Protein content of Legionella pneumophila crude membranes separated on a sucrose density gradient (1 to 335 of 1679)

Crude membranes from the bacterium Legionella pneumophila, the cause of Legionnaires' disease, were separated on a continuous sucrose density gradient into twelve fractions, which were analysed by mass spectrometry. In such gradients, cytoplasmic material collects in the lightest fractions, inner membranes at intermediate density and outer membranes in the densest fractions. The study used this separation to ask where effector proteins of the type IVb secretion system, which the bacterium injects into host cells, reside before secretion. Here the fractions and the strains examined are combined into a single membrane inventory.

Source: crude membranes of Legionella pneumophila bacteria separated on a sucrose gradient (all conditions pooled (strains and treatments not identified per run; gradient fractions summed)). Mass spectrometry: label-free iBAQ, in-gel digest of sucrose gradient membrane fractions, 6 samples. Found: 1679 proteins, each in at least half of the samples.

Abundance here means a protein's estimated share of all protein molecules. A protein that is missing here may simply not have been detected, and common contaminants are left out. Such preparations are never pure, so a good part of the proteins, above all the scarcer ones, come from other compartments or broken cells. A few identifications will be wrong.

lpg2961 (Major outer membrane protein) [Q5ZRC1]: 6.9%; lpg0541 (Probable membrane protein YdgA-like) [Q5ZY32]: 3.6%; pal (Peptidoglycan-associated protein) [Q5ZTW5]: 2.5%; lpg1810 (Long chain fatty acid transporter) [Q5ZUI8]: 2.5%; lpg0563 (Phasin domain-containing protein) [Q5ZY12]: 1.7%; rplL (Large ribosomal subunit protein bL12) [Q5ZYQ1]: 1.7%; atpD (ATP synthase subunit beta) [Q5ZRA1]: 1.7%; lpg0507 (Outer membrane protein OmpH) [Q5ZY65]: 1.5%; groEL (Chaperonin GroEL) [Q5ZXP3]: 1.3%; atpA2 (ATP synthase subunit alpha 2) [Q5ZR99]: 1.2%; rpsG (Small ribosomal subunit protein uS7) [Q5ZYP7]: 1.1%; rplT (Large ribosomal subunit protein bL20) [Q5ZS07]: 1.1%; rplP (Large ribosomal subunit protein uL16) [Q5ZYN6]: 1%; rplO (Large ribosomal subunit protein uL15) [Q5ZYM4]: 1%; rplJ (Large ribosomal subunit protein uL10) [Q5ZYQ2]: 0.93%; rpsC (Small ribosomal subunit protein uS3) [Q5ZYN7]: 0.9%; atpF (ATP synthase subunit b) [Q5ZR97]: 0.89%; lpg2942 (Major outer membrane protein) [Q5ZRE0]: 0.8%; cydA-2 (Cytochrome D ubiquinol oxidase, subunit I) [Q5ZW85]: 0.8%; lpg0732 (Outer membrane protein beta-barrel domain-containing protein) [Q5ZXJ9]: 0.8%; lpg2112 (Alkyl hydroperoxide reductase AhpD) [Q5ZTP9]: 0.73%; rplE (Large ribosomal subunit protein uL5) [Q5ZYN1]: 0.71%; rplV (Large ribosomal subunit protein uL22) [Q5ZYN8]: 0.68%; rplR (Large ribosomal subunit protein uL18) [Q5ZYM7]: 0.67%; lpg2960 (Major outer membrane protein) [Q5ZRC2]: 0.65%.
rpsL (Small ribosomal subunit protein uS12) [Q5ZYP8]: 0.64%; groES (Co-chaperonin GroES) [Q5ZXP4]: 0.64%; rplA (Large ribosomal subunit protein uL1) [Q5ZYQ3]: 0.63%; rplY (Large ribosomal subunit protein bL25) [Q5ZS67]: 0.61%; lpg1715 (16 kD immunogenic protein) [Q5ZUS7]: 0.61%; rpsB (Small ribosomal subunit protein uS2) [Q5ZUS8]: 0.59%; rpsE (Small ribosomal subunit protein uS5) [Q5ZYM6]: 0.59%; rpsF (Small ribosomal subunit protein bS6) [Q5ZV48]: 0.58%; rpsN (Small ribosomal subunit protein uS14) [Q5ZYN0]: 0.58%; hflC (Protein HflC) [Q5ZY87]: 0.57%; rplN (Large ribosomal subunit protein uL14) [Q5ZYN3]: 0.57%; sdhB (Succinate dehydrogenase iron-sulfur protein subunit B) [Q5ZY42]: 0.57%; rpsD (Small ribosomal subunit protein uS4) [Q5ZYL9]: 0.56%; lpg1543 (Transmembrane protein) [Q5ZV97]: 0.56%; rpmA (Large ribosomal subunit protein bL27) [Q5ZS69]: 0.54%; rplD (Large ribosomal subunit protein uL4) [Q5ZYP2]: 0.54%; lpg0935 (Universal stress protein) [Q5ZWZ8]: 0.53%; rplB (Large ribosomal subunit protein uL2) [Q5ZYP0]: 0.53%; rplQ (Large ribosomal subunit protein bL17) [Q5ZYL7]: 0.52%; lpg0865 (Cytochrome c type biogenesis protein CycH) [Q5ZX67]: 0.51%; rplM (Large ribosomal subunit protein uL13) [Q5ZS12]: 0.51%; nuoD (NADH-quinone oxidoreductase subunit D) [Q5ZRU1]: 0.5%; lpg1597 (Thiolase) [Q5ZV43]: 0.5%; mreB (Rod shape determining protein MreB) [Q5ZXC1]: 0.5%; mip (Outer membrane protein MIP) [Q5ZXE0]: 0.49%.
rplC (Large ribosomal subunit protein uL3) [Q5ZYP3]: 0.47%; rpsM (Small ribosomal subunit protein uS13) [Q5ZYM1]: 0.47%; lpg1431 (Uncharacterized protein) [Q5ZVK9]: 0.46%; rplU (Large ribosomal subunit protein bL21) [Q5ZS68]: 0.45%; tuf1 (Elongation factor Tu) [Q5ZYP5]: 0.45%; yajC (Transmembrane protein YajC, preprotein translocase subunit) [Q5ZU06]: 0.44%; rplS (Large ribosomal subunit protein bL19) [Q5ZYH7]: 0.44%; rplX (Large ribosomal subunit protein uL24) [Q5ZYN2]: 0.44%; rplF (Large ribosomal subunit protein uL6) [Q5ZYM8]: 0.44%; rpmD (Large ribosomal subunit protein uL30) [Q5ZYM5]: 0.42%; lpg2897 (Cytochrome c oxidase subunit 2) [Q5ZRI4]: 0.42%; lpg1545 (DNA-binding protein, putative) [Q5ZV95]: 0.42%; lpg0737 (Hypothetical signal peptide protein) [Q5ZXJ4]: 0.39%; nuoB (NADH-quinone oxidoreductase subunit B) [Q5ZRT9]: 0.39%; hupB (HupB DNA binding protein HU-beta) [Q5ZUE2]: 0.39%; nuoF (NADH-quinone oxidoreductase subunit F) [Q5ZRU3]: 0.39%; yidC (Membrane protein insertase YidC) [Q5ZR81]: 0.38%; rplI (Large ribosomal subunit protein bL9) [Q5ZV51]: 0.38%; smpA (Small protein A, tmRNA-binding) [Q5ZYK0]: 0.37%; lpg1835 (29 kDa immunogenic protein) [Q5ZUG3]: 0.37%; ftsH (ATP-dependent zinc metalloprotease FtsH) [Q5ZRT2]: 0.36%; ppiD (Peptidylprolyl isomerase) [Q5ZUE3]: 0.36%; rplK (Large ribosomal subunit protein uL11) [Q5ZYQ4]: 0.35%; rpsI (30S ribosomal protein S9) [Q5ZS13]: 0.35%; lpg0634 (Type IV secretion protein Dot) [Q5ZXU7]: 0.34%.
hflK (Protein HflK) [Q5ZY88]: 0.34%; rpsH (Small ribosomal subunit protein uS8) [Q5ZYM9]: 0.34%; sdhA (Succinate dehydrogenase flavoprotein subunit) [Q5ZY43]: 0.34%; atpH (ATP synthase subunit delta) [Q5ZR98]: 0.33%; lpg1851 (Dot/Icm T4SS effector) [Q5ZUE7]: 0.33%; bamB (Outer membrane protein assembly factor BamB) [Q5ZV98]: 0.33%; atpG (ATP synthase gamma chain) [Q5ZRA0]: 0.32%; yfcX (Enoyl CoA hydratase) [Q5ZV44]: 0.3%; lpg2785 (NADH dehydrogenase I, E subunit) [Q5ZRU2]: 0.3%; sucB (Dihydrolipoyllysine-residue succinyltransferase component of 2-oxoglutarate dehydrogenase complex) [Q5ZY40]: 0.3%; lpg1509 (D-alanyl-D-alanine carboxypeptidase) [Q5ZVD1]: 0.29%; lpg0547 (Outer-membrane lipoprotein LolB) [Q5ZY27]: 0.29%; lpg0657 (Outer membrane protein, OmpA family protein) [Q5ZXS4]: 0.29%; lpg0934 (DamX-related protein) [Q5ZWZ9]: 0.27%; lpg0413 (Hypothetical, SCO1/SenC family protein) [Q5ZYF9]: 0.26%; bamD (Outer membrane protein assembly factor BamD) [Q5ZWA0]: 0.26%; lpg1026 (Putative outer membrane lipoprotein) [Q5ZWQ9]: 0.26%; lpg0721 (RND efflux membrane fusion protein, acriflavin resistance protein E) [Q5ZXL0]: 0.25%; nuoG (NADH-quinone oxidoreductase) [Q5ZRU4]: 0.25%; nuoI (NADH-quinone oxidoreductase subunit I) [Q5ZRU6]: 0.23%; yafH (Oxidoreductase, acyl CoA dehydrogenase family) [Q5ZUR7]: 0.23%; pilE (Tfp pilus assembly protein, major type IV pilin class A) [Q5ZU92]: 0.23%; lpg0855 (Signal peptide peptidase SppA (Protease IV)) [Q5ZX77]: 0.23%; lpg1281 (Secreted endonuclease) [Q5ZW07]: 0.23%; gspG (Type II protein secretion LspG) [Q5ZVS8]: 0.22%.
rpsJ (Small ribosomal subunit protein uS10) [Q5ZYP4]: 0.22%; lpg1162 (OmpA-like transmembrane domain protein) [Q5ZWC3]: 0.22%; nuoC (NADH-quinone oxidoreductase subunit C) [Q5ZRU0]: 0.22%; secD (Protein translocase subunit SecD) [Q5ZU07]: 0.22%; lpg0765 (Tetratricopeptide repeat domain 8) [Q5ZXG6]: 0.21%; lpg0385 (LemA protein) [Q5ZYI7]: 0.21%; com1 (27 kDa outer membrane protein) [Q5ZUF7]: 0.21%; lpg2992 (Periplasmic protein) [Q5ZR91]: 0.2%; lpg0665 (Putative transmembrane protein) [Q5ZXR6]: 0.2%; lpg0830 (Thioesterase domain-containing protein) [Q5ZXA2]: 0.2%; rpsO (Small ribosomal subunit protein uS15) [Q5ZRV7]: 0.2%; lpg0101 (Uncharacterized protein) [Q5ZZB0]: 0.2%; rpsU (Small ribosomal subunit protein bS21) [Q5ZT07]: 0.2%; lpg0722 (VirK protein) [Q5ZXK9]: 0.2%; omp (17kDa common antigen) [Q5ZXJ1]: 0.2%; lpg0731 (Outer membrane protein beta-barrel domain-containing protein) [Q5ZXK0]: 0.19%; lpg0843 (Toluene tolerance protein Ttg2C) [Q5ZX89]: 0.19%; pcm (Protein-L-isoaspartate-O-methyltransferase) [Q5ZXN1]: 0.18%; lpg0293 (Long chain acyl-CoA dehydrogenase) [Q5ZYR8]: 0.18%; vacJ (Lipoprotein VacJ-like) [Q5ZUF3]: 0.18%; lpg2874 (Uncharacterized protein) [Q5ZRK7]: 0.18%; lpg0699 (Outer membrane protein TolC) [Q5ZXN2]: 0.18%; icmV (IcmV) [Q5ZS32]: 0.18%, detected in 3 of 6; lpg2847 (Putative auto-transporter adhesin head GIN domain-containing protein) [Q5ZRN3]: 0.17%; lpg0290 (Lipoprotein) [Q5ZYS1]: 0.17%.
rplW (Large ribosomal subunit protein uL23) [Q5ZYP1]: 0.17%; rpoA (DNA-directed RNA polymerase subunit alpha) [Q5ZYL8]: 0.17%; icmG (IcmG (DotF)) [Q5ZYC0]: 0.17%; lpg2761 (Uncharacterized protein) [Q5ZRW5]: 0.17%; cydB (Cytochrome D ubiquinol oxidase, subunit II) [Q5ZW84]: 0.16%; lpg1343 (SPOR domain-containing protein) [Q5ZVU7]: 0.16%; lpg2619 (Cell division protein ZipA) [Q5ZSA0]: 0.16%; lpg2306 (Rhodanese domain protein) [Q5ZT59]: 0.16%; lpg1873 (Membrane bound lytic murein transglycosylase) [Q5ZUD1]: 0.16%; plsX (Phosphate acyltransferase) [Q5ZVP8]: 0.16%; lpg2898 (Cytochrome c) [Q5ZRI3]: 0.16%; lpg2513 (RND multidrug efflux membrane fusion protein) [Q5ZSK4]: 0.16%; lpg2623 (Transmembrane protein) [Q5ZS96]: 0.15%; ftsQ (Cell division protein FtsQ) [Q5ZSA8]: 0.15%; minD (Site-determining protein) [Q5ZUR8]: 0.15%; pgpA (Phosphatidylglycerophosphatase A) [Q5ZXK2]: 0.15%; bamA (Outer membrane protein assembly factor BamA) [Q5ZY66]: 0.15%; tolQ (Tol-Pal system protein TolQ) [Q5ZV66]: 0.15%; lpg2959 (UPF0422 protein lpg2959) [Q5ZRC3]: 0.15%; lpg0042 (Uncharacterized protein) [Q5ZZG8]: 0.15%; lpg1276 (Electron transferring flavoprotein dehydrogenase) [Q5ZW12]: 0.15%; rho (Transcription termination factor Rho) [Q5ZRE8]: 0.15%; lpg1513 (Type I secretion system LssZ) [Q5ZVC7]: 0.15%; glnA (Glutamine synthetase, type I) [Q5ZVS6]: 0.14%; lpg1526 (Sel1 repeat family protein) [Q5ZVB4]: 0.14%.
recA (Protein RecA) [Q5ZUJ7]: 0.14%; atpC (ATP synthase epsilon chain) [Q5ZRA2]: 0.14%; lpg1514 (Lipoprotein) [Q5ZVC6]: 0.14%; accA (Acetyl-coenzyme A carboxylase carboxyl transferase subunit alpha) [Q5ZXE6]: 0.14%; lpg0406 (Alkyl hydroperoxide reductase AhpD) [Q5ZYG6]: 0.14%; lpg1728 (DUF1189 domain-containing protein) [Q5ZUR5]: 0.13%; lpg0658 (HlyD family secretion protein) [Q5ZXS3]: 0.13%; htrA (Periplasmic serine endoprotease DegP-like) [Q5ZVV9]: 0.13%; secF (Protein-export membrane protein SecF) [Q5ZU08]: 0.13%; tolC (Agglutination protein) [Q5ZXA5]: 0.13%; nusG (Transcription termination/antitermination protein NusG) [Q5ZYQ5]: 0.13%; ftsZ (Cell division protein FtsZ) [Q5ZSB0]: 0.12%; plsY (Glycerol-3-phosphate acyltransferase) [Q5ZT09]: 0.12%; lpg0815 (Protein tyrosine phosphatase) [Q5ZXB7]: 0.12%; secY (Protein translocase subunit SecY) [Q5ZYM3]: 0.12%; rpsK (Small ribosomal subunit protein uS11) [Q5ZYM0]: 0.12%; nuoH (NADH-quinone oxidoreductase subunit H) [Q5ZRU5]: 0.11%; atpE (ATP synthase subunit c) [Q5ZR96]: 0.11%; secA (Protein translocase subunit SecA) [Q5ZVH7]: 0.11%; dotD (DotD) [Q5ZS45]: 0.11%; rpsA (30S ribosomal protein S1) [Q5ZVL9]: 0.11%; rpmB (Large ribosomal subunit protein bL28) [Q5ZY93]: 0.11%; lepB-1 (Signal peptidase I) [Q5ZUD3]: 0.11%; secB (Protein-export protein SecB) [Q5ZT57]: 0.11%; rne (Ribonuclease E) [Q5ZT68]: 0.11%.
lolD (Lipoprotein-releasing system ATP-binding protein LolD) [Q5ZT78]: 0.11%; lpg0708 (IcmL-like) [Q5ZXM3]: 0.1%; ffh (Signal recognition particle protein) [Q5ZYH2]: 0.1%; sidD (Adenosine monophosphate-protein hydrolase SidD) [Q5ZSQ2]: 0.1%; dacB (D-alanyl-D-alanine carboxypeptidase, fraction B penicillin binding protein 4) [Q5ZSD0]: 0.1%; fadD-1 (Long chain fatty acid-CoA ligase) [Q5ZV86]: 0.1%; lpg0724 (Hypothetical periplasmic or secreted lipoprotein) [Q5ZXK7]: 0.1%; lpg2995 (Lipoprotein) [Q5ZR88]: 0.1%; lpg2896 (Cytochrome c oxidase subunit 1) [Q5ZRI5]: 0.097%; lpg0720 (Multidrug resistance protein) [Q5ZXL1]: 0.096%; nuoJ (NADH-quinone oxidoreductase subunit J) [Q5ZRU7]: 0.096%; lpg2859 (MoxR protein (ATPase) methanol dehydrogenase regulatory protein) [Q5ZRM2]: 0.095%; lpg0903 (DegP protease (Do-like, S2-serine-like)) [Q5ZX30]: 0.094%; lpg2737 (Uroporphyrinogen III methylase) [Q5ZRY4]: 0.093%; dotC (DotC) [Q5ZS44]: 0.093%, detected in 4 of 6; lpg0624 (Cupin domain-containing protein) [Q5ZXV7]: 0.092%; lpg2965 (Peroxynitrite reductase, AhpC/Tsa family) [Q5ZRB7]: 0.091%; rpmG (Large ribosomal subunit protein bL33) [Q5ZY94]: 0.09%; lphA (LphA (DotK)) [Q5ZYC5]: 0.09%, detected in 5 of 6; tig (Trigger factor) [Q5ZUD8]: 0.088%; infC (Translation initiation factor IF-3) [Q5ZS06]: 0.086%; dnaK (Chaperone protein DnaK) [Q5ZTY3]: 0.085%; lpg2884 (Transmembrane protein) [Q5ZRJ7]: 0.085%; sdhC (Succinate dehydrogenase cytochrome b556 subunit C) [Q5ZY45]: 0.085%; lpg2221 (2,3,4,5-tetrahydropyridine-2,6-carboxylate N-succinyltransferase) [Q5ZTE1]: 0.084%.
lpg0470 (Fructose bisphosphate aldolase) [Q5ZYA2]: 0.084%; rpsQ (Small ribosomal subunit protein uS17) [Q5ZYN4]: 0.083%; lpg1189 (Fe-S protein) [Q5ZW97]: 0.083%; rpsR (Small ribosomal subunit protein bS18) [Q5ZV49]: 0.083%; nrdA (Ribonucleoside-diphosphate reductase) [Q5ZUL9]: 0.083%; rlpA (Endolytic peptidoglycan transglycosylase RlpA) [Q5ZVD2]: 0.082%; ndk (Nucleoside diphosphate kinase) [Q5ZV92]: 0.081%; rpmE (Large ribosomal subunit protein bL31) [Q5ZXT1]: 0.081%; ftsA (Cell division protein FtsA) [Q5ZSA9]: 0.081%; tolB (Tol-Pal system protein TolB) [Q5ZV69]: 0.081%; lpg1505 (Acyltransferase) [Q5ZVD5]: 0.08%; abcT3 (ABC transporter ATP binding protein) [Q5ZW11]: 0.079%; nuoL (NADH dehydrogenase I, L subunit) [Q5ZRU9]: 0.079%; ald (Alanine dehydrogenase) [Q5ZX09]: 0.079%; hslU (ATP-dependent protease ATPase subunit HslU) [Q5ZXU0]: 0.079%; sppA (Signal peptide peptidase) [Q5ZUP4]: 0.079%; lpg2045 (ABC transport system periplasmic substrate binding protein) [Q5ZTW3]: 0.078%; ponA (Penicillin binding protein 1A) [Q5ZX08]: 0.078%; nuoM (NADH dehydrogenase I, M subunit) [Q5ZRV0]: 0.078%; dsbD (Thiol:disulfide interchange protein DsbD) [Q5ZUW2]: 0.076%; lpg0841 (Toluene tolerance ABC transporter, ATP binding protein Ttg2A) [Q5ZX91]: 0.075%; lpg1665 (Alpha-2-macroglobulin) [Q5ZUX7]: 0.075%; lpg0900 (AsmA domain-containing protein) [Q5ZX33]: 0.075%; lon (Lon protease) [Q5ZUE1]: 0.074%; udk (Uridine kinase) [Q5ZUE5]: 0.074%.
rpoD (RNA polymerase sigma factor RpoD) [Q5ZT04]: 0.074%; lpg1994 (Membrane-bound lytic murein transglycosylase A) [Q5ZU14]: 0.073%; lpg0707 ((Outer) membrane protein) [Q5ZXM4]: 0.072%; sul1 (Sulfate transporter) [Q5ZXN4]: 0.072%; lpg0084 (Membrane-associated HD superfamily hydrolase) [Q5ZZC7]: 0.072%; lpg2856 (VWFA domain-containing protein) [Q5ZRM4]: 0.072%; lpg2016 (Hypothetical, YGGT family protein) [Q5ZTZ2]: 0.072%; lpg0877 (Hypothetical transporter) [Q5ZX55]: 0.071%; tolA (TolA colicin import membrane protein) [Q5ZV68]: 0.07%; icmB (IcmB (DotO)) [Q5ZYB6]: 0.07%, detected in 4 of 6; dotY (Type 4 apparatus protein DotY) [Q5ZYR7]: 0.07%; lpg2030 (SPOR domain-containing protein) [Q5ZTX8]: 0.069%; lpg0581 (Uncharacterized protein) [Q5ZXZ9]: 0.069%; accD (Acetyl-coenzyme A carboxylase carboxyl transferase subunit beta) [Q5ZVU9]: 0.068%; lpg1546 (Fimbrial biogenesis and twitching motility protein PilF) [Q5ZV94]: 0.068%; lpdA (Dihydrolipoyl dehydrogenase) [Q5ZVD8]: 0.067%; atpB (ATP synthase subunit a) [Q5ZR95]: 0.067%; lpg0584 (Hypothetical phosphate transport regulator) [Q5ZXZ6]: 0.066%; rpoB (DNA-directed RNA polymerase subunit beta) [Q5ZYQ0]: 0.065%; lpg1803 (Uncharacterized protein) [Q5ZUJ5]: 0.065%; hemY (Protoheme IX synthesis HemY) [Q5ZRY3]: 0.065%; lapB (Lipopolysaccharide assembly protein B) [Q5ZVL7]: 0.065%; lpg0540 (Major facilitator family transporter) [Q5ZY33]: 0.065%; lpg1974 (Major outer membrane protein) [Q5ZU34]: 0.065%; pcsA (Phosphatidylcholine synthase) [Q5ZV56]: 0.064%.
lpg2044 (Conserved domain protein) [Q5ZTW4]: 0.064%; atoB (Acyl CoA C-acetyltransferase) [Q5ZUH3]: 0.064%; lpg1697 (Murein L,D-transpeptidase catalytic domain family protein) [Q5ZUU5]: 0.064%; fusA (Elongation factor G) [Q5ZYP6]: 0.063%; dsbA (Thiol:disulfide interchange protein) [Q5ZZ88]: 0.063%; sspB (Stringent starvation protein B) [Q5ZS18]: 0.062%; fabI (Enoyl-[acyl-carrier-protein] reductase) [Q5ZUE4]: 0.062%; dnaJ (Chaperone protein DnaJ) [Q5ZTY4]: 0.062%; lpg2855 (TPR (Repeat) domain protein) [Q5ZRM5]: 0.062%; lpg0844 (Signal peptide protein, toluene tolerance protein Ttg2D) [Q5ZX88]: 0.062%; lpg0023 (Transmembrane protein) [Q5ZZI7]: 0.061%; ftsX (Cell division protein FtsX) [Q5ZS51]: 0.061%; ibpA (Global stress protein GspA) [Q5ZTH1]: 0.061%; icmL (IcmL (DotI)) [Q5ZYC3]: 0.061%, detected in 3 of 6; lpg2601 (YdbS-like PH domain-containing protein) [Q5ZSB8]: 0.06%; ftsK (Cell division protein FtsK) [Q5ZUM7]: 0.06%; lpg2463 (Peptide aspartate b-dioxygenase) [Q5ZSQ4]: 0.06%; lpg2493 (Small heat shock protein HspC2) [Q5ZSM4]: 0.06%, detected in 5 of 6; lpg0410 (Transmembrane protein) [Q5ZYG2]: 0.059%; lpg2853 (DUF7939 domain-containing protein) [Q5ZRM7]: 0.059%; lpg1350 (L-lysine dehydrogenase) [Q5ZVU0]: 0.059%; aroK (Shikimate kinase) [Q5ZX01]: 0.058%; rpoC (DNA-directed RNA polymerase subunit beta') [Q5ZYP9]: 0.058%; lpg2285 (Lipoprotein ABC transporter) [Q5ZT77]: 0.057%; lpg1580 (Cytochrome b-561 transmembrane protein) [Q5ZV60]: 0.057%.
tsf (Elongation factor Ts) [Q5ZUS9]: 0.057%; lpg0689 (DNA binding stress protein) [Q5ZXP2]: 0.056%; mdh (Malate dehydrogenase) [Q5ZT13]: 0.056%; icmE (IcmE (DotG)) [Q5ZYC1]: 0.056%, detected in 5 of 6; lpg2894 (Cytochrome c oxidase, subunit III) [Q5ZRI7]: 0.055%; lpg2837 (Phospholipase/lecithinase/hemolysin, lysophospholipase A, glycerophospholipid-cholesterol acyltransferase) [Q5ZRP3]: 0.055%; acpP (Acyl carrier protein) [Q5ZYL3]: 0.054%; lpg2858 (DUF58 domain-containing protein) [Q5ZRM3]: 0.052%; sodB (Superoxide dismutase [Fe]) [P31108]: 0.052%; lpg1530 (Citrate synthase) [Q5ZVB0]: 0.052%; secG (Protein-export membrane protein SecG) [Q5ZRT7]: 0.051%; lpg2526 (Macrodomain effector MavL domain-containing protein) [Q5ZSJ1]: 0.051%; lpg0723 (Hypothetical, His rich) [Q5ZXK8]: 0.051%; lpg0773 (Polysaccharide ABC transporter, ATP binding protein) [Q5ZXF8]: 0.05%; lptE (LPS-assembly lipoprotein LptE) [Q5ZVU3]: 0.05%; lpg0770 (CDP-Glycerol:Poly(Glycerophosphate) glycerophosphotransferase) [Q5ZXG1]: 0.05%; lpg0703 (ABC transporter, ABC binding protein) [Q5ZXM8]: 0.049%; lpg1521 (Generic methyl-transferase) [Q5ZVB9]: 0.049%; lpg0008 (Uncharacterized protein) [Q5ZZK2]: 0.049%; nuoN (NADH-quinone oxidoreductase subunit N) [Q5ZRV1]: 0.049%; putA (Bifunctional protein PutA) [Q5ZUU6]: 0.049%; lpg1205 (Cold shock domain family protein CspA) [Q5ZW82]: 0.048%; fabZ (3-hydroxyacyl-[acyl-carrier-protein] dehydratase FabZ) [Q5ZY62]: 0.048%; lpg2276 (Glu/Leu/Phe/Val dehydrogenase) [Q5ZT86]: 0.048%; lpg1551 (Uncharacterized protein) [Q5ZV89]: 0.048%.
lpg1422 (Hypothetical membrane protein) [Q5ZVL8]: 0.047%; efp (Elongation factor P) [Q5ZYS4]: 0.047%; lpg1506 (Inner membrane protein AmpE) [Q5ZVD4]: 0.047%; sucA (2-oxoglutarate dehydrogenase E1 component) [Q5ZY41]: 0.047%; lpg2514 (Outer membrane efflux protein (RND multidrug efflux)) [Q5ZSK3]: 0.046%; legC2 (Microtubule binding protein, putative) [Q5ZUC3]: 0.046%; lpg1870 (Transmembrane protein) [Q5ZUD4]: 0.045%; lolA (Outer-membrane lipoprotein carrier protein) [Q5ZUM8]: 0.045%; def (Peptide deformylase) [Q5ZSC4]: 0.044%; lpg0476 (Sigma-54 modulation protein) [Q5ZY96]: 0.044%; lpg2327 (CG18304 gene product) [Q5ZT38]: 0.044%; plsC (1-acyl-sn-glycerol-3-phosphate acetyltransferase) [Q5ZY23]: 0.044%; icmK (IcmK (DotH)) [Q5ZYC2]: 0.043%, detected in 5 of 6; lpg2912 (Uncharacterized protein) [Q5ZRH0]: 0.043%; lpg0852 (Uncharacterized protein) [Q5ZX80]: 0.043%; lpg1410 (Transcriptional regulatory protein) [Q5ZVN0]: 0.043%; lpg0742 (Thioredoxin domain-containing protein) [Q5ZXI9]: 0.043%; pntB (NAD(P) transhydrogenase subunit beta) [Q5ZX58]: 0.042%; lpg0374 (Uncharacterized protein) [Q5ZYJ8]: 0.042%; lpg2918 (Lytic murein transglycosylase) [Q5ZRG4]: 0.041%; coxG (Cytochrome c oxidase, assembly transmembrane protein CoxG) [Q5ZRI6]: 0.041%; yjeA (Endo-1,4-beta-xylanase-like) [Q5ZXL9]: 0.041%; lpg0777 (O-acetyltransferase) [Q5ZXF4]: 0.041%; lpg0358 (Glucose-1-dehydrogenase) [Q5ZYL4]: 0.041%; lpg0169 (Probable transmembrane protein) [Q5ZZ42]: 0.041%.
lpg2755 (Nucleoid-associated protein lpg2755) [Q5ZRX1]: 0.04%; lpg0611 (Metal ion transporter) [Q5ZXX0]: 0.04%; lpg0567 (Peptidase, M23/M37 family) [Q5ZY08]: 0.039%; etfB (Electron transfer flavoprotein, beta subunit) [Q5ZX11]: 0.039%; lpg1852 (Alkaline phosphatase) [Q5ZUE6]: 0.039%; murG (UDP-N-acetylglucosamine--N-acetylmuramyl-(pentapeptide) pyrophosphoryl-undecaprenol N-acetylglucosamine transferase) [Q5ZXC4]: 0.039%; lpg0889 (1-acyl-sn-glycerol-3-phosphate acyltransferase) [Q5ZX44]: 0.039%; lgt (Phosphatidylglycerol--prolipoprotein diacylglyceryl transferase) [Q5ZRL2]: 0.039%; lpg2500 (Carbonic anhydrase Mig5) [Q5ZSL7]: 0.038%; lpg1540 (Universal stress protein) [Q5ZVA0]: 0.038%.

The most abundant protein is a major outer membrane porin, and the outer membrane lipoprotein Pal and the MIP protein rank highly, as expected for the outer membrane. Inner membrane respiratory machinery is also prominent, including ATP synthase subunits, cytochrome bd ubiquinol oxidase, succinate dehydrogenase and NADH dehydrogenase. The many ribosomal proteins and GroEL near the top reflect ribosomes and cytoplasmic proteins carried over into crude membrane preparations, which collect in the light fractions. Values are combined across gradient fractions and strains, so the list describes membrane preparations as a whole and not any single membrane.